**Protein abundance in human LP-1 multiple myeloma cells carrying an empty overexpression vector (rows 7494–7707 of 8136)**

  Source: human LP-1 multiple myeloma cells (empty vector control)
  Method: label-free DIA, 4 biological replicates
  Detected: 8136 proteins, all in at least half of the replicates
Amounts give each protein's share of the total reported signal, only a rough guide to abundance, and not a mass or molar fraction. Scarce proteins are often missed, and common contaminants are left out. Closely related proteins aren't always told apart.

| rank | gene | name | amount (ppm) | seen in |
| --- | --- | --- | --- | --- |
| 7494 | CLCA2 | Calcium-activated chloride channel regulator 2 | 2.4 | 3/4 |
| 7495 | NAPB | Beta-soluble NSF attachment protein | 2.4 | 4/4 |
| 7496 | MTRF1L | Peptide chain release factor 1-like, mitochondrial | 2.4 | 4/4 |
| 7497 | PSRC1 | Proline/serine-rich coiled-coil protein 1 | 2.4 | 4/4 |
| 7498 | PTPN22 | Tyrosine-protein phosphatase non-receptor type 22 | 2.4 | 3/4 |
| 7499 | TMEM14C | Transmembrane protein 14C | 2.4 | 4/4 |
| 7500 | TECPR2 | Tectonin beta-propeller repeat-containing protein 2 | 2.4 | 4/4 |
| 7501 | CBX6 | Chromobox protein homolog 6 | 2.4 | 4/4 |
| 7502 | OGN | Mimecan | 2.4 | 3/4 |
| 7503 | SMPDL3B | Acid sphingomyelinase-like phosphodiesterase 3b | 2.4 | 2/4 |
| 7504 | MEST | Mesoderm-specific transcript homolog protein | 2.4 | 3/4 |
| 7505 | ZFYVE21 | Zinc finger FYVE domain-containing protein 21 | 2.3 | 4/4 |
| 7506 | RSPRY1 | RING finger and SPRY domain-containing protein 1 | 2.3 | 3/4 |
| 7507 | ZMAT3 | Zinc finger matrin-type protein 3 | 2.3 | 4/4 |
| 7508 | ZDBF2 | DBF4-type zinc finger-containing protein 2 | 2.3 | 3/4 |
| 7509 | SNAP47 | Synaptosomal-associated protein 47 | 2.3 | 4/4 |
| 7510 | HYLS1 | Centriolar and ciliogenesis-associated protein HYLS1 | 2.3 | 4/4 |
| 7511 | POLQ | DNA polymerase theta | 2.3 | 3/4 |
| 7512 | TLE4 | Transducin-like enhancer protein 4 | 2.3 | 4/4 |
| 7513 | JAG2 | Protein jagged-2 | 2.3 | 4/4 |
| 7514 | METAP1D | Methionine aminopeptidase 1D, mitochondrial | 2.3 | 4/4 |
| 7515 | LRIG1 | Leucine-rich repeats and immunoglobulin-like domains protein 1 | 2.3 | 4/4 |
| 7516 | YJU2B | Probable splicing factor YJU2B | 2.3 | 4/4 |
| 7517 | ZDHHC20 | Palmitoyltransferase ZDHHC20 | 2.3 | 4/4 |
| 7518 | SFMBT1 | Scm-like with four MBT domains protein 1 | 2.3 | 3/4 |
| 7519 | ZNF800 | Zinc finger protein 800 | 2.3 | 4/4 |
| 7520 | PDE4A | 3',5'-cyclic-AMP phosphodiesterase 4A | 2.3 | 4/4 |
| 7521 | ASB1 | Ankyrin repeat and SOCS box protein 1 | 2.3 | 4/4 |
| 7522 | SULT1A1 | Sulfotransferase 1A1 | 2.3 | 4/4 |
| 7523 | ARHGAP25 | Rho GTPase-activating protein 25 | 2.3 | 4/4 |
| 7524 | RBKS | Ribokinase | 2.3 | 4/4 |
| 7525 | SKIL | Ski-like protein | 2.3 | 4/4 |
| 7526 | PLD6 | Mitochondrial cardiolipin hydrolase | 2.3 | 3/4 |
| 7527 | FAM241A | Uncharacterized protein FAM241A | 2.3 | 4/4 |
| 7528 | TMEM245 | Transmembrane protein 245 | 2.3 | 4/4 |
| 7529 | PACS2 | Phosphofurin acidic cluster sorting protein 2 | 2.3 | 4/4 |
| 7530 | FEZ1 | Fasciculation and elongation protein zeta-1 | 2.3 | 4/4 |
| 7531 | ATXN7L2 | Ataxin-7-like protein 2 | 2.3 | 4/4 |
| 7532 | HOOK2 | Protein Hook homolog 2 | 2.3 | 4/4 |
| 7533 | WNT7B | Protein Wnt-7b | 2.3 | 3/4 |
| 7534 | ZC3H3 | Zinc finger CCCH domain-containing protein 3 | 2.3 | 4/4 |
| 7535 | TXNDC16 | Thioredoxin domain-containing protein 16 | 2.3 | 4/4 |
| 7536 | MIER3 | Mesoderm induction early response protein 3 | 2.3 | 4/4 |
| 7537 | PTPN18 | Tyrosine-protein phosphatase non-receptor type 18 | 2.2 | 4/4 |
| 7538 | VDR | Vitamin D3 receptor | 2.2 | 4/4 |
| 7539 | NT5C3B | 7-methylguanosine phosphate-specific 5'-nucleotidase | 2.2 | 4/4 |
| 7540 | TBL1X | F-box-like/WD repeat-containing protein TBL1X | 2.2 | 4/4 |
| 7541 | EFEMP1 | EGF-containing fibulin-like extracellular matrix protein 1 | 2.2 | 4/4 |
| 7542 | SIK2 | Serine/threonine-protein kinase SIK2 | 2.2 | 3/4 |
| 7543 | PCGF3 | Polycomb group RING finger protein 3 | 2.2 | 3/4 |
| 7544 | TRIM8 | E3 ubiquitin-protein ligase TRIM8 | 2.2 | 4/4 |
| 7545 | PEX13 | Peroxisomal membrane protein PEX13 | 2.2 | 4/4 |
| 7546 | DCLK1 | Serine/threonine-protein kinase DCLK1 | 2.2 | 3/4 |
| 7547 | MAGEA1 | Melanoma-associated antigen 1 | 2.2 | 4/4 |
| 7548 | ANKRD13D | Ankyrin repeat domain-containing protein 13D | 2.2 | 3/4 |
| 7549 | ZFPM1 | Zinc finger protein ZFPM1 | 2.2 | 4/4 |
| 7550 | MLKL | Mixed lineage kinase domain-like protein | 2.2 | 4/4 |
| 7551 | SLC2A3 | Solute carrier family 2, facilitated glucose transporter member 3 | 2.2 | 2/4 |
| 7552 | SCAP | Sterol regulatory element-binding protein cleavage-activating protein | 2.2 | 4/4 |
| 7553 | MCUB | Calcium uniporter regulatory subunit MCUb, mitochondrial | 2.2 | 4/4 |
| 7554 | KLF3 | Krueppel-like factor 3 | 2.2 | 3/4 |
| 7555 | GRAMD4 | GRAM domain-containing protein 4 | 2.2 | 4/4 |
| 7556 | ADA2 | Adenosine deaminase 2 | 2.2 | 3/4 |
| 7557 | NAGPA | N-acetylglucosamine-1-phosphodiester alpha-N-acetylglucosaminidase | 2.2 | 2/4 |
| 7558 | POC1A | POC1 centriolar protein homolog A | 2.2 | 4/4 |
| 7559 | CDKL5 | Cyclin-dependent kinase-like 5 | 2.2 | 3/4 |
| 7560 | RLIM | E3 ubiquitin-protein ligase RLIM | 2.2 | 4/4 |
| 7561 | RASSF7 | Ras association domain-containing protein 7 | 2.2 | 4/4 |
| 7562 | SENP2 | Sentrin-specific protease 2 | 2.2 | 4/4 |
| 7563 | GDE1 | Glycerophosphodiester phosphodiesterase 1 | 2.1 | 4/4 |
| 7564 | BCL9L | B-cell CLL/lymphoma 9-like protein | 2.1 | 4/4 |
| 7565 | NOTCH1 | Neurogenic locus notch homolog protein 1 | 2.1 | 4/4 |
| 7566 | FAT4 | Protocadherin Fat 4 | 2.1 | 4/4 |
| 7567 | HRC | Sarcoplasmic reticulum histidine-rich calcium-binding protein | 2.1 | 3/4 |
| 7568 | KCTD16 | BTB/POZ domain-containing protein KCTD16 | 2.1 | 4/4 |
| 7569 | ANKRD36 | Ankyrin repeat domain-containing protein 36A | 2.1 | 2/4 |
| 7570 | SLC25A16 | Solute carrier family 25 member 16 | 2.1 | 3/4 |
| 7571 | RPGR | X-linked retinitis pigmentosa GTPase regulator | 2.1 | 4/4 |
| 7572 | DNAJC24 | DnaJ homolog subfamily C member 24 | 2.1 | 4/4 |
| 7573 | SYBU | Syntabulin | 2.1 | 4/4 |
| 7574 | PPP1R3G | Protein phosphatase 1 regulatory subunit 3G | 2.1 | 2/4 |
| 7575 | ZXDC | Zinc finger protein ZXDC | 2.1 | 3/4 |
| 7576 | MCOLN1 | Mucolipin-1 | 2.1 | 2/4 |
| 7577 | TRPC4AP | Short transient receptor potential channel 4-associated protein | 2.1 | 4/4 |
| 7578 | ZNF579 | Zinc finger protein 579 | 2.1 | 4/4 |
| 7579 | GANC | Neutral alpha-glucosidase C | 2.1 | 4/4 |
| 7580 | ADCK1 | AarF domain-containing protein kinase 1 | 2.1 | 4/4 |
| 7581 | XXYLT1 | Xyloside xylosyltransferase 1 | 2.1 | 4/4 |
| 7582 | ERC2 | ERC protein 2 | 2.1 | 4/4 |
| 7583 | R3HCC1L | Coiled-coil domain-containing protein R3HCC1L | 2.1 | 4/4 |
| 7584 | KLF12 | Krueppel-like factor 12 | 2.1 | 4/4 |
| 7585 | FAM89A | Protein FAM89A | 2.1 | 4/4 |
| 7586 | HENMT1 | Small RNA 2'-O-methyltransferase | 2.1 | 4/4 |
| 7587 | ID1 | DNA-binding protein inhibitor ID-1 | 2.1 | 4/4 |
| 7588 | SNX14 | Sorting nexin-14 | 2.1 | 4/4 |
| 7589 | KDM6B | Lysine-specific demethylase 6B | 2.1 | 4/4 |
| 7590 | RNF187 | E3 ubiquitin-protein ligase RNF187 | 2 | 4/4 |
| 7591 | POC1B | POC1 centriolar protein homolog B | 2 | 4/4 |
| 7592 | PPP1R13B | Apoptosis-stimulating of p53 protein 1 | 2 | 4/4 |
| 7593 | FANCA | Fanconi anemia group A protein | 2 | 4/4 |
| 7594 | HSPBAP1 | HSPB1-associated protein 1 | 2 | 2/4 |
| 7595 | IQGAP3 | Ras GTPase-activating-like protein IQGAP3 | 2 | 2/4 |
| 7596 | POF1B | Protein POF1B | 2 | 4/4 |
| 7597 | AASS | Alpha-aminoadipic semialdehyde synthase, mitochondrial | 2 | 4/4 |
| 7598 | TNK2 | Activated CDC42 kinase 1 | 2 | 4/4 |
| 7599 | BMP1 | Bone morphogenetic protein 1 | 2 | 4/4 |
| 7600 | UBE3B | Ubiquitin-protein ligase E3B | 2 | 4/4 |
| 7601 | SLC39A7 | Zinc transporter SLC39A7 | 2 | 4/4 |
| 7602 | FSD1L | FSD1-like protein | 2 | 4/4 |
| 7603 | PENK | Proenkephalin-A | 2 | 2/4 |
| 7604 | ABCC10 | ATP-binding cassette sub-family C member 10 | 2 | 2/4 |
| 7605 | SSR2 | Translocon-associated protein subunit beta | 2 | 4/4 |
| 7606 | ABCA13 | ATP-binding cassette sub-family A member 13 | 2 | 2/4 |
| 7607 | DHX32 | Putative pre-mRNA-splicing factor ATP-dependent RNA helicase DHX32 | 2 | 4/4 |
| 7608 | POLM | DNA-directed DNA/RNA polymerase mu | 2 | 4/4 |
| 7609 | ZNF296 | Zinc finger protein 296 | 2 | 4/4 |
| 7610 | SNAPC3 | snRNA-activating protein complex subunit 3 | 2 | 4/4 |
| 7611 | SUOX | Sulfite oxidase, mitochondrial | 2 | 4/4 |
| 7612 | PLTP | Phospholipid transfer protein | 2 | 2/4 |
| 7613 | LIPE | Hormone-sensitive lipase | 2 | 3/4 |
| 7614 | THUMPD2 | U6 snRNA (guanine-N(2))-methyltransferase THUMPD2 | 2 | 3/4 |
| 7615 | FYN | Tyrosine-protein kinase Fyn | 2 | 3/4 |
| 7616 | USP9Y | Ubiquitin carboxyl-terminal hydrolase 9Y | 2 | 4/4 |
| 7617 | NET1 | Neuroepithelial cell-transforming gene 1 protein | 2 | 4/4 |
| 7618 | CEP120 | Centrosomal protein of 120 kDa | 2 | 4/4 |
| 7619 | RAD54L | DNA repair and recombination protein RAD54-like | 2 | 4/4 |
| 7620 | SPATA2L | Spermatogenesis-associated protein 2-like protein | 2 | 4/4 |
| 7621 | CFAP45 | Cilia- and flagella-associated protein 45 | 1.9 | 3/4 |
| 7622 | ZKSCAN8 | Zinc finger protein with KRAB and SCAN domains 8 | 1.9 | 4/4 |
| 7623 | ASB2 | Ankyrin repeat and SOCS box protein 2 | 1.9 | 4/4 |
| 7624 | NLRC5 | Protein NLRC5 | 1.9 | 4/4 |
| 7625 | HEATR5A | HEAT repeat-containing protein 5A | 1.9 | 4/4 |
| 7626 | CCDC187 | Coiled-coil domain-containing protein 187 | 1.9 | 3/4 |
| 7627 | ZNF268 | Zinc finger protein 268 | 1.9 | 4/4 |
| 7628 | VLDLR | Very low-density lipoprotein receptor | 1.9 | 4/4 |
| 7629 | RNF216 | E3 ubiquitin-protein ligase RNF216 | 1.9 | 4/4 |
| 7630 | RAB40C | Ras-related protein Rab-40C | 1.9 | 4/4 |
| 7631 | MAFK | Transcription factor MafK | 1.9 | 3/4 |
| 7632 | SREBF1 | Sterol regulatory element-binding protein 1 | 1.9 | 3/4 |
| 7633 | MB | Myoglobin | 1.9 | 4/4 |
| 7634 | VSIR | V-type immunoglobulin domain-containing suppressor of T-cell activation | 1.9 | 4/4 |
| 7635 | TMCO6 | Transmembrane and coiled-coil domain-containing protein 6 | 1.9 | 3/4 |
| 7636 | BTG2 | Protein BTG2 | 1.9 | 4/4 |
| 7637 | ZNF608 | Zinc finger protein 608 | 1.9 | 2/4 |
| 7638 | BDP1 | Transcription factor TFIIIB component B'' homolog | 1.9 | 4/4 |
| 7639 | BHLHE41 | Class E basic helix-loop-helix protein 41 | 1.9 | 4/4 |
| 7640 | PPP1R12B | Protein phosphatase 1 regulatory subunit 12B | 1.9 | 4/4 |
| 7641 | PRELID3B | PRELI domain containing protein 3B | 1.9 | 3/4 |
| 7642 | MAP2 | Microtubule-associated protein 2 | 1.9 | 3/4 |
| 7643 | USB1 | U6 snRNA phosphodiesterase 1 | 1.9 | 4/4 |
| 7644 | ZNF264 | Zinc finger protein 264 | 1.9 | 3/4 |
| 7645 | COA5 | Cytochrome c oxidase assembly factor 5 | 1.9 | 3/4 |
| 7646 | DIP2C | Disco-interacting protein 2 homolog C | 1.8 | 3/4 |
| 7647 | ARID5B | AT-rich interactive domain-containing protein 5B | 1.8 | 4/4 |
| 7648 | AP1S3 | AP-1 complex subunit sigma-3 | 1.8 | 4/4 |
| 7649 | B3GALT6 | Beta-1,3-galactosyltransferase 6 | 1.8 | 3/4 |
| 7650 | TMPPE | Transmembrane protein with metallophosphoesterase domain | 1.8 | 4/4 |
| 7651 | SGO2 | Shugoshin 2 | 1.8 | 4/4 |
| 7652 | OSBPL7 | Oxysterol-binding protein-related protein 7 | 1.8 | 4/4 |
| 7653 | GALC | Galactocerebrosidase | 1.8 | 3/4 |
| 7654 | TNFRSF10A | Tumor necrosis factor receptor superfamily member 10A | 1.8 | 4/4 |
| 7655 | CASP8AP2 | CASP8-associated protein 2 | 1.8 | 4/4 |
| 7656 | B3GNT2 | N-acetyllactosaminide beta-1,3-N-acetylglucosaminyltransferase 2 | 1.8 | 4/4 |
| 7657 | HMGN3 | High mobility group nucleosome-binding domain-containing protein 3 | 1.8 | 4/4 |
| 7658 | TNFAIP8L2 | Tumor necrosis factor alpha-induced protein 8-like protein 2 | 1.8 | 4/4 |
| 7659 | RASSF2 | Ras association domain-containing protein 2 | 1.8 | 2/4 |
| 7660 | TEPSIN | AP-4 complex accessory subunit Tepsin | 1.8 | 4/4 |
| 7661 | TCF19 | Transcription factor 19 | 1.8 | 4/4 |
| 7662 | SEMA4A | Semaphorin-4A | 1.8 | 4/4 |
| 7663 | CD86 | T-lymphocyte activation antigen CD86 | 1.8 | 3/4 |
| 7664 | ZNF267 | Zinc finger protein 267 | 1.8 | 4/4 |
| 7665 | ST3GAL4 | CMP-N-acetylneuraminate-beta-galactosamide-alpha-2,3-sialyltransferase 4 | 1.8 | 4/4 |
| 7666 | ALG12 | Dol-P-Man:Man(7)GlcNAc(2)-PP-Dol alpha-1,6-mannosyltransferase | 1.8 | 3/4 |
| 7667 | CPEB3 | Cytoplasmic polyadenylation element-binding protein 3 | 1.8 | 4/4 |
| 7668 | UCP2 | Dicarboxylate carrier SLC25A8 | 1.8 | 4/4 |
| 7669 | CCDC71L | Coiled-coil domain-containing protein 71L | 1.8 | 4/4 |
| 7670 | E2F2 | Transcription factor E2F2 | 1.8 | 3/4 |
| 7671 | DGCR6L | Protein DGCR6L | 1.8 | 4/4 |
| 7672 | LSM10 | U7 snRNA-associated Sm-like protein LSm10 | 1.8 | 4/4 |
| 7673 | STX2 | Syntaxin-2 | 1.8 | 2/4 |
| 7674 | WHR1 | Winged helix repair factor 1 | 1.8 | 4/4 |
| 7675 | TMEM168 | Transmembrane protein 168 | 1.8 | 4/4 |
| 7676 | SLC25A44 | Solute carrier family 25 member 44 | 1.8 | 4/4 |
| 7677 | SERPINB1 | Leukocyte elastase inhibitor | 1.8 | 4/4 |
| 7678 | MSH5 | MutS protein homolog 5 | 1.7 | 4/4 |
| 7679 | KLHL9 | Kelch-like protein 9 | 1.7 | 4/4 |
| 7680 | LPP | Lipoma-preferred partner | 1.7 | 2/4 |
| 7681 | SLC12A6 | Solute carrier family 12 member 6 | 1.7 | 3/4 |
| 7682 | REX1BD | Required for excision 1-B domain-containing protein | 1.7 | 3/4 |
| 7683 | RNF139 | E3 ubiquitin-protein ligase RNF139 | 1.7 | 4/4 |
| 7684 | OSBP2 | Oxysterol-binding protein 2 | 1.7 | 4/4 |
| 7685 | CCNE2 | G1/S-specific cyclin-E2 | 1.7 | 4/4 |
| 7686 | SIAH1 | E3 ubiquitin-protein ligase SIAH1 | 1.7 | 3/4 |
| 7687 | LBHD1 | LBH domain-containing protein 1 | 1.7 | 3/4 |
| 7688 | IDNK | Probable gluconokinase | 1.7 | 4/4 |
| 7689 | ADAMTSL4 | ADAMTS-like protein 4 | 1.7 | 4/4 |
| 7690 | RAB11FIP5 | Rab11 family-interacting protein 5 | 1.7 | 4/4 |
| 7691 | GGT7 | Glutathione hydrolase 7 | 1.7 | 4/4 |
| 7692 | KIAA0586 | Protein TALPID3 | 1.7 | 2/4 |
| 7693 | DPH7 | Diphthine methyltransferase | 1.7 | 4/4 |
| 7694 | TBC1D22B | TBC1 domain family member 22B | 1.7 | 3/4 |
| 7695 | SLC7A2 | Cationic amino acid transporter 2 | 1.7 | 3/4 |
| 7696 | SPINT1 | Kunitz-type protease inhibitor 1 | 1.7 | 4/4 |
| 7697 | SMPD2 | Sphingomyelin phosphodiesterase 2 | 1.7 | 4/4 |
| 7698 | SCRN1 | Secernin-1 | 1.7 | 2/4 |
| 7699 | ABCD4 | Lysosomal cobalamin transporter ABCD4 | 1.7 | 2/4 |
| 7700 | ZKSCAN4 | Zinc finger protein with KRAB and SCAN domains 4 | 1.7 | 3/4 |
| 7701 | TIMM17A | Mitochondrial import inner membrane translocase subunit Tim17-A | 1.7 | 4/4 |
| 7702 | MINDY2 | Ubiquitin carboxyl-terminal hydrolase MINDY-2 | 1.7 | 3/4 |
| 7703 | INVS | Inversin | 1.7 | 4/4 |
| 7704 | SDHAF1 | Succinate dehydrogenase assembly factor 1, mitochondrial | 1.7 | 4/4 |
| 7705 | LRFN1 | Leucine-rich repeat and fibronectin type III domain-containing protein 1 | 1.7 | 4/4 |
| 7706 | IPMK | Inositol polyphosphate multikinase | 1.7 | 4/4 |
| 7707 | CEP72 | Centrosomal protein of 72 kDa | 1.7 | 4/4 |